Title: Bacteroides thetaiotaomicron BT_1680 Putative NADH dehydrogenase/NAD(P)H nitroreductase [Q8A745]

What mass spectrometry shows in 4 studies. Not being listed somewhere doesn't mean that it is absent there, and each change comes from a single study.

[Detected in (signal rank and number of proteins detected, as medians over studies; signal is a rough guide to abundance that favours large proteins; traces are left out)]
- cultured cells [#740 of 1900 (4 studies, 490 to 1000)]
- cultured cells (Bacteroides thetaiotaomicron with Agathobacter rectalis) [#970 of 2000 (1 study)]

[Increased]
- BT1221 (G6PDH) deletion vs wild type, in whole cells of Bacteroides thetaiotaomicron VPI-5482: 1.7x (n=6)

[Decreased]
- egg-white protein vs glucose as sole carbon source, in Bacteroides thetaiotaomicron VPI-5482 cultures in minimal medium: 1.8x (n=3)
- mucin vs glucose as sole carbon source, in Bacteroides thetaiotaomicron VPI-5482 cultures in minimal medium: 1.8x (n=3)